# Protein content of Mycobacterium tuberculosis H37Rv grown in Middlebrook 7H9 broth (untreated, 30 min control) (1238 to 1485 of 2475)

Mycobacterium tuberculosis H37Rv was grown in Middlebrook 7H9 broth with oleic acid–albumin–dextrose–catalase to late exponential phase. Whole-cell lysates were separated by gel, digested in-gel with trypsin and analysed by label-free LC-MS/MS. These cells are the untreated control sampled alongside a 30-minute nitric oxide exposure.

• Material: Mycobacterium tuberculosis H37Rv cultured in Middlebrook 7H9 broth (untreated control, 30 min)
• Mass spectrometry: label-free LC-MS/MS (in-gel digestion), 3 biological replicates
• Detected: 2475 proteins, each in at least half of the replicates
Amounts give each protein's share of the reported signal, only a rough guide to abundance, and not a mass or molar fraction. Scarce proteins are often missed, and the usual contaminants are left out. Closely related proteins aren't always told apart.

Rank	Symbol	Protein id	Description	Abundance (ppm)
1238	embB	P9WNL7	Probable arabinosyltransferase B	91
1239	glpQ1	P9WMU3	Probable glycerophosphodiester phosphodiesterase 1	91
1240	fadA5	I6XHI4	Steroid 3-ketoacyl-CoA thiolase	91
1241	menG	P9WFR3	Demethylmenaquinone methyltransferase	90
1242	Rv1458c	O53149	Probable unidentified antibiotic-transport ATP-binding protein ABC transporter	90
1243	Rv3604c	O06278	Probable conserved transmembrane protein rich in alanine and arginine and proline	90
1244	Rv1341	P9WMR7	dITP/XTP pyrophosphatase	90
1245	gpgP	P9WIC7	Glucosyl-3-phosphoglycerate phosphatase	90
1246	bkdB	P9WIS1	3-methyl-2-oxobutanoate dehydrogenase subunit beta	90
1247	Rv0634c	I6Y4A5	Possible glyoxalase II (Hydroxyacylglutathione hydrolase) (GLX II)	90
1248	mca	P9WJN1	Mycothiol S-conjugate amidase	89
1249	Rv3909	O05436	Conserved protein	89
1250	Rv1556	P9WMD1	Uncharacterized HTH-type transcriptional regulator Rv1556	89
1251	Rv1977	O53978	Conserved protein	89
1252	pknE	P9WI77	Serine/threonine-protein kinase PknE	89
1253	papA1	P9WIK9	2'-acyl-2-O-sulfo-trehalose (hydroxy)phthioceranyltransferase PapA1	89
1254	Rv1944c	P95270	Conserved protein	89
1255	gatC	P9WN59	Glutamyl-tRNA(Gln) amidotransferase subunit C	88
1256	trpG	P9WN35	Anthranilate synthase component 2	88
1257	Rv1096	O53444	Possible glycosyl hydrolase	88
1258	ogt	P9WJW5	Methylated-DNA--protein-cysteine methyltransferase	88
1259	tagA	O05311	Probable DNA-3-methyladenine glycosylase I TagA (Tag I) (3-methyladenine-DNA glycosylase I, constitutive) (DNA-3-methyladenine glycosidase I)	88
1260	Rv2000	P9WLN7	Uncharacterized protein Rv2000	87
1261	lgt	P9WK93	Phosphatidylglycerol--prolipoprotein diacylglyceryl transferase	87
1262	mbtE	I6Y0L1	Peptide synthetase MbtE (Peptide synthase)	87
1263	mog	I6Y8Y8	Probable molybdopterin biosynthesis Mog protein	87
1264	Rv1481	P9WFJ7	UPF0353 protein Rv1481	87
1265	carA	P9WPK5	Carbamoyl phosphate synthase small chain	87
1266	rnj	P9WGZ9	Ribonuclease J	87
1267	uvrD1	P9WMQ1	ATP-dependent DNA helicase UvrD1	87
1268	chsB1	O53547	Hydroxyacyl-CoA dehydrogenase ChsB1	86
1269	lipG	P96935	Probable lipase/esterase LipG	86
1270	Rv3693	O69661	Possible conserved membrane protein	86
1271	Rv1444c	O06815	ATPase	86
1272	phoR	P71815	Possible two component system response sensor kinase membrane associated PhoR	86
1273	add	P63907	Adenosine deaminase	85
1274	folE	P9WN57	GTP cyclohydrolase 1	85
1275	Rv0308	O07235	Probable conserved integral membrane protein	85
1276	Rv1269c	P9WM45	Protein Rv1269c	85
1277	accA1	P9WPQ3	Biotin-dependent 3-methylcrotonyl-coenzyme A carboxylase alpha1 subunit	85
1278	Rv3645	I6X7Z3	Probable conserved transmembrane protein	85
1279	Rv3489	I6YC91	Uncharacterized protein	85
1280	Rv1498A	I6XY36	Conserved protein	85
1281	Rv3399	P9WFH1	Putative S-adenosyl-L-methionine-dependent methyltransferase Rv3399	85
1282	Rv0480c	P9WJ01	Hydrolase Rv0480c	85
1283	Rv2212	P9WMU7	Uncharacterized protein Rv2212	84
1284	Rv2923c	P9WL19	Uncharacterized protein Rv2923c	84
1285	glpK	P9WPK1	Glycerol kinase	84
1286	fadE22	I6X654	Probable acyl-CoA dehydrogenase FadE22	84
1287	glnE	P9WN27	Bifunctional glutamine synthetase adenylyltransferase/adenylyl-removing enzyme	84
1288	Rv2556c	P9WFP9	UPF0047 protein Rv2556c	84
1289	ftsX	P9WG19	Cell division protein FtsX	84
1290	aosR	P9WM25	Oxidative stress regulator AosR	84
1291	Rv1118c	O06570	Conserved protein	83
1292	Rv1287	P9WME3	Putative HTH-type transcriptional regulator Rv1287	83
1293	Rv3194c	O53340	Endopeptidase La	83
1294	lipJ	O07732	Bifunctional lipase/adenylate cyclase LipJ	83
1295	fbiA	P9WP81	Phosphoenolpyruvate transferase	83
1296	secBL	P95257	SecB-like chaperone Rv1957	83
1297	Rv3057c	I6YB11	Probable short chain alcohol dehydrogenase/reductase	83
1298	folP1	P9WND1	Dihydropteroate synthase	82
1299	mmsB	P9WNY5	Probable 3-hydroxyisobutyrate dehydrogenase	82
1300	pknF	P9WI75	Serine/threonine-protein kinase PknF	82
1301	ispF	P9WKG5	2-C-methyl-D-erythritol 2,4-cyclodiphosphate synthase	82
1302	Rv1993c	P9WLP5	Uncharacterized protein Rv1993c	82
1303	scpB	I6XCB2	Segregation and condensation protein B	81
1304	fadD30	P9WQ57	Probable long-chain-fatty-acid--AMP ligase FadD30	81
1305	Rv1864c	P95151	Conserved protein	81
1306	Rv3329	O53379	Probable aminotransferase Rv3329	81
1307	hsaE	I6XHH5	Probable hydratase	81
1308	mce4C	I6YGB1	Mce-family protein Mce4C	81
1309	TB22.2	I6YF08	Esterase Rv3036c	81
1310	Rv2956	I6Y242	Conserved protein	81
1311	coaA	P9WPA7	Pantothenate kinase	81
1312	disA	P9WNW5	DNA integrity scanning protein DisA	80
1313	Rv0681	O53789	Uncharacterized HTH-type transcriptional regulator Rv0681	80
1314	Rv2732c	O33237	Probable conserved transmembrane protein	80
1315	coaX	P9WPA1	Type III pantothenate kinase	80
1316	mmpS3	P9WJT1	Probable transport accessory protein MmpS3	79
1317	Rv1192	O05294	Alpha/beta hydrolase	79
1318	esxL	P9WNJ5	ESAT-6-like protein EsxL	79
1319	Rv1825	P9WFG3	UPF0749 protein Rv1825	79
1320	Rv2569c	P9WL93	Uncharacterized protein Rv2569c	79
1321	mce4B	I6X7G8	Mce-family protein Mce4B	79
1322	vapB27	O07779	Antitoxin VapB27	79
1323	pks11	P9WPF3	Methyl-branched alkylpyrone synthesis polyketide synthase-like Pks11	79
1324	prfA	P9WHG3	Peptide chain release factor 1	79
1325	Rv2597	P9WL73	Uncharacterized protein Rv2597	79
1326	zur	P9WN85	Zinc uptake regulation protein	79
1327	arfA	P9WIU5	Peptidoglycan-binding protein ArfA	79
1328	Rv2006	P9WN15	Uncharacterized glycosyl hydrolase Rv2006	79
1329	aftB	O53582	Terminal beta-(1->2)-arabinofuranosyltransferase	79
1330	Rv1101c	P9WFM3	Putative transport protein Rv1101c	78
1331	moeW	P95234	Possible molybdopterin biosynthesis protein MoeW	78
1332	Rv2297	P9WLD9	Uncharacterized protein Rv2297	78
1333	hemB	P9WMP5	Delta-aminolevulinic acid dehydratase	78
1334	XPB	O53873	DNA 3'-5' helicase XPB	77
1335	Rv1531	O53905	Conserved protein	77
1336	Rv3218	O05848	Conserved protein	77
1337	Rv1290c	P9WM35	Uncharacterized protein Rv1290c	77
1338	Rv1422	P9WMU5	Putative gluconeogenesis factor	77
1339	Rv3376	P9WMS5	Phosphatase Rv3376	77
1340	pyrB	P9WIT7	Aspartate carbamoyltransferase catalytic subunit	77
1341	pks5	O53901	Mycocerosic acid synthase-like polyketide synthase	76
1342	Rv3278c	P96883	Probable conserved transmembrane protein	76
1343	fadE20	O33229	Probable acyl-CoA dehydrogenase FadE20	76
1344	Rv1019	P96381	Probable transcriptional regulatory protein (Probably TetR-family)	76
1345	csm6	P71635	CRISPR system endoribonuclease Csm6	76
1346	uvrB	P9WFC7	UvrABC system protein B	76
1347	I6X5G8	I6X5G8	DUF1802 family protein	76
1348	Rv0914c	I6XWJ8	Possible lipid carrier protein or keto acyl-CoA thiolase	76
1349	Rv3095	P9WMG3	Uncharacterized HTH-type transcriptional regulator Rv3095	75
1350	Rv0200	O53651	Possible conserved transmembrane protein	75
1351	panC	P9WIL5	Pantothenate synthetase	75
1352	murI	P9WPW9	Glutamate racemase	75
1353	gpsA2	P9WN77	Glycerol-3-phosphate dehydrogenase [NAD(P)+] 2	75
1354	agpS	O05784	Possible alkyldihydroxyacetonephosphate synthase AgpS (Alkyl-DHAP synthase) (Alkylglycerone-phosphate synthase)	74
1355	Rv3768	P72035	SnoaL-like domain-containing protein	74
1356	Rv3492c	I6YGA5	Conserved hypothetical Mce associated protein	74
1357	lepA	P9WK97	Elongation factor 4	74
1358	narK2	P9WJY7	Probable nitrate/nitrite transporter NarK2	74
1359	argF	P9WIT9	Ornithine carbamoyltransferase	74
1360	Rv2263	O53537	Possible oxidoreductase	73
1361	Rv2326c	P9WQI7	Uncharacterized ABC transporter ATP-binding protein Rv2326c	73
1362	Rv0074	O53619	Conserved protein	73
1363	hisH	P9WMM1	Imidazole glycerol phosphate synthase subunit HisH	73
1364	Rv2859c	O33341	Putative glutamine amidotransferase Rv2859c	73
1365	Rv3198A	P9WN17	Putative glutaredoxin Rv3198A	72
1366	Rv0272c	P95229	Alpha/beta hydrolase	72
1367	Rv1813c	P9WLS1	Uncharacterized protein Rv1813c	72
1368	Rv1072	O53420	Probable conserved transmembrane protein	72
1369	icd-1	P9WKL1	Isocitrate dehydrogenase [NADP] 1	72
1370	fmt	P9WND3	Methionyl-tRNA formyltransferase	72
1371	kshA	P71875	3-ketosteroid-9-alpha-monooxygenase, oxygenase component	72
1372	Rv3678A	I6X824	DUF4177 domain-containing protein	72
1373	Rv3231c	O05876	Conserved protein	72
1374	nat	P9WJI5	Arylamine N-acetyltransferase	72
1375	Rv3814c	O07809	Possible acyltransferase	71
1376	darG	O53605	DNA ADP-ribosyl glycohydrolase	71
1377	tcrX	O69730	Probable transcriptional regulatory protein TcrX	71
1378	metH	O33259	Methionine synthase	71
1379	hemC	P9WMP3	Porphobilinogen deaminase	71
1380	echA17	P9WNN3	Probable enoyl-CoA hydratase EchA17	71
1381	Rv1812c	P9WJJ1	NADH dehydrogenase-like protein Rv1812c	71
1382	sdhD	O53369	Probable succinate dehydrogenase (Hydrophobic membrane anchor subunit) SdhD (Succinic dehydrogenase) (Fumarate reductase) (Fumarate dehydrogenase) (Fumaric hydrogenase)	71
1383	octT	P71725	Diglucosylglycerate octanoyltransferase	70
1384	Rv0406c	O86336	Beta lactamase like protein	70
1385	Rv1429	O06829	Conserved protein	70
1386	Rv0216	I6Y340	Double hotdog hydratase	70
1387	parA	Q1LVD4	Probable chromosome partitioning protein ParA	70
1388	trmD	P9WFY7	tRNA (guanine-N(1)-)-methyltransferase	70
1389	Rv0199	O53650	Probable conserved membrane protein	70
1390	Rv3863	P96214	FHA domain-containing protein	70
1391	narH	O06560	Probable respiratory nitrate reductase (Beta chain) NarH	70
1392	ethR	P9WMC1	HTH-type transcriptional regulator EthR	70
1393	Rv0910	P9WJ05	Toxin Rv0910	69
1394	rfbE	P72047	Probable O-antigen/lipopolysaccharide transport ATP-binding protein ABC transporter RfbE	69
1395	Rv0939	O86346	Possible bifunctional enzyme: 2-hydroxyhepta-2,4-diene-1,7-dioate isomerase (HHDD isomerase) + cyclase/dehydrase	69
1396	hisE	P9WMM9	Phosphoribosyl-ATP pyrophosphatase	69
1397	ldtB	I6Y9J2	L,D-transpeptidase 2	69
1398	lppY	O53246	Probable conserved lipoprotein LppY	69
1399	coaD	P9WPA5	Phosphopantetheine adenylyltransferase	69
1400	Rv3013	O53260	Conserved protein	69
1401	thyA	P9WFR9	Thymidylate synthase ThyA	69
1402	vapB45	O53464	Putative antitoxin VapB45	69
1403	glnA3	O07752	Probable glutamine synthetase GlnA3 (Glutamine synthase) (GS-I)	68
1404	lprN	I6Y3P1	Lipoprotein LprN	68
1405	Rv2042c	O53486	Conserved protein	68
1406	eccB2	P9WNR5	ESX-2 secretion system ATPase EccB2	68
1407	pyrD	P9WHL1	Dihydroorotate dehydrogenase (quinone)	68
1408	ruvA	P9WGW3	Holliday junction branch migration complex subunit RuvA	68
1409	Rv2750	P9WGS5	Uncharacterized oxidoreductase Rv2750	68
1410	Rv1425	P9WKC1	Putative diacyglycerol O-acyltransferase Rv1425	68
1411	Rv1719	P71977	HTH-type transcriptional regulator Rv1719	67
1412	Rv1867	P95148	Conserved protein	67
1413	Rv0181c	P9WI85	Putative quercetin 2,3-dioxygenase Rv0181c	67
1414	mfd	P9WMQ5	Transcription-repair-coupling factor	67
1415	Rv0785	P71838	KsdD-like steroid dehydrogenase Rv0785	67
1416	msrA	P9WJM5	Peptide methionine sulfoxide reductase MsrA	67
1417	Rv2672	P71969	Possible secreted protease	67
1418	mycP5	O53945	Mycosin-5	66
1419	atpB	P9WPV7	ATP synthase subunit a	66
1420	Rv3732	O69699	Conserved protein	66
1421	hsaF	P9WMK5	4-hydroxy-2-oxohexanoate aldolase	66
1422	mmpL11	P9WJT9	Heme uptake protein MmpL11	66
1423	Rv1591	P9WLT5	Uncharacterized protein Rv1591	66
1424	fbiC	P9WP77	FO synthase	66
1425	ispH2	P9WKG1	4-hydroxy-3-methylbut-2-enyl diphosphate reductase 2	66
1426	grcC2	O05572	Dimethylallyltranstransferase	65
1427	Rv0999	O05582	DUF5642 domain-containing protein	65
1428	echA10	O06542	Probable enoyl-CoA hydratase EchA10 (Enoyl hydrase) (Unsaturated acyl-CoA hydratase) (Crotonase)	65
1429	trxB1	L7N664	Thioredoxin	65
1430	Rv1882c	O07749	Probable short-chain type dehydrogenase/reductase	65
1431	Rv1410c	P9WJY3	Triacylglyceride transporter Rv1410c	65
1432	Rv0791c	I6X9T8	Conserved protein	65
1433	Rv0139	P96816	Possible oxidoreductase	65
1434	bsaP	P9WLT7	Biotin synthase auxiliary protein	65
1435	Rv3079c	I6XG43	Conserved protein	65
1436	ugpA	I6XFF3	Probable Sn-glycerol-3-phosphate transport integral membrane protein ABC transporter UgpA	65
1437	Rv0959	P9WKN1	Uncharacterized protein Rv0959	65
1438	folP2	P9WNC9	Inactive dihydropteroate synthase 2	65
1439	hycE	Q10884	Possible formate hydrogenase HycE (FHL)	65
1440	mprB	P9WGL1	Signal transduction histidine-protein kinase/phosphatase MprB	65
1441	Rv1312	P9WM29	Uncharacterized protein Rv1312	64
1442	Rv2742A	P0DMQ8	Uncharacterized protein Rv2742A	64
1443	Rv0712	I6Y8I5	Formylglycine-generating enzyme	64
1444	menD	P9WK11	2-succinyl-5-enolpyruvyl-6-hydroxy-3-cyclohexene-1-carboxylate synthase	64
1445	Rv2989	O53238	Probable transcriptional regulatory protein	64
1446	Rv2962c	P9WN09	PGL/p-HBAD biosynthesis rhamnosyltransferase	64
1447	Rv2134c	O06241	Conserved protein	64
1448	gmk	P9WKE9	Guanylate kinase	64
1449	atsA	P95059	Possible arylsulfatase AtsA (Aryl-sulfate sulphohydrolase) (Arylsulphatase)	64
1450	pncB1	P9WJI9	Nicotinate phosphoribosyltransferase pncB1	64
1451	hsaG	P9WQH3	Propanal dehydrogenase (CoA-propanoylating)	64
1452	nuoH	P9WIX1	NADH-quinone oxidoreductase subunit H	64
1453	ltp1	O33332	Probable lipid-transfer protein Ltp1	64
1454	Rv0940c	P9WKP1	Uncharacterized protein Rv0940c	64
1455	Rv1360	P9WM03	Uncharacterized protein Rv1360	64
1456	Rv1592c	P9WK89	Probable inactive lipase Rv1592c	63
1457	htdZ	P9WNP3	3-hydroxyacyl-thioester dehydratase Z	63
1458	Rv0175	O07419	Probable conserved Mce associated membrane protein	63
1459	ndh	P95160	Type II NADH:quinone oxidoreductase Ndh	63
1460	Rv2739c	O33282	Possible alanine rich transferase	63
1461	Rv0245	O53667	Possible oxidoreductase	63
1462	Rv3813c	O07810	Conserved protein	63
1463	ggtA	I6X9S5	Probable bifunctional acylase GgtA: cephalosporin acylase (GL-7ACA acylase) + gamma-glutamyltranspeptidase (GGT)	63
1464	recA	P9WHJ3	Protein RecA	63
1465	lppM	O53505	Protein LppM	63
1466	Rv3626c	O06381	Hydrolase	62
1467	Rv0759c	P9WML3	Uncharacterized HIT-like protein Rv0759c	62
1468	Rv1692	O33194	D-glycerol 3-phosphate phosphatase	62
1469	Rv1904	O07728	Anti-sigma factor antagonist	62
1470	chp2	O50440	Diacyltrehalose acyltransferase Chp2	62
1471	ligC	L0TDE1	DNA ligase C	62
1472	Rv1231c	O86314	Probable membrane protein	62
1473	Rv3691	O69659	Uncharacterized membrane protein Rv3691	61
1474	hsaC	P9WNW7	Iron-dependent extradiol dioxygenase	61
1475	Rv1778c	O33181	Uncharacterized protein	61
1476	Rv0135c	P96812	Possible transcriptional regulatory protein	61
1477	Rv1761c	O06796	Possible exported protein	61
1478	Rv3041c	I6YF11	Probable conserved ATP-binding protein ABC transporter	61
1479	cysM	P9WP53	O-phosphoserine sulfhydrylase	61
1480	ppnK	P9WHV7	NAD kinase	60
1481	Rv0493c	P9WKU7	Uncharacterized protein Rv0493c	60
1482	lysX	P9WFU7	Lysylphosphatidylglycerol biosynthesis bifunctional protein LysX	60
1483	Rv2242	P9WPH5	Uncharacterized protein Rv2242	60
1484	Rv2475c	I6Y9E8	Conserved protein	60
1485	Rv0441c	P9WKW3	Uncharacterized protein Rv0441c	60